## Daphnia magna APZ42_033286 – Protein transport protein Sec24C [A0A164L8C2]

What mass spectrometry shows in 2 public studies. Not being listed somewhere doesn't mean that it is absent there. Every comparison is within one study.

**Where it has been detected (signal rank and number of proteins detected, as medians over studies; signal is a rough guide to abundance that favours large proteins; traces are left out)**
- whole body: no. 850 of 4400 (1 study)
- gut: no. 910 of 5000 (1 study)
- whole organism: no. 940 of 2300 (1 study)